== Uncharacterized protein (CHLRE_03g174750v5), Chlamydomonas reinhardtii ==

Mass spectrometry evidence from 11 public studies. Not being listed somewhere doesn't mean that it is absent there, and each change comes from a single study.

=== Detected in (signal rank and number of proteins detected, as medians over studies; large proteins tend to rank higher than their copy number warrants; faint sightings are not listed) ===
cultured cells	rank 1400 of 2800 (10 studies, middle half 1200 to 1500)

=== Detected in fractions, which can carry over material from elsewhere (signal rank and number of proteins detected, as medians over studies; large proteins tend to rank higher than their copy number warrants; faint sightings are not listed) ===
thylakoids, BN-PAGE gel region	rank 200 of 820 (1 study)

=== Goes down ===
Chlamydomonas reinhardtii cells grown photoautotrophically in TP medium (strains CC-124, CC-125 and CC-4375 IFT46::YFP) | high light for 24 h vs normal light | 3x (n=12)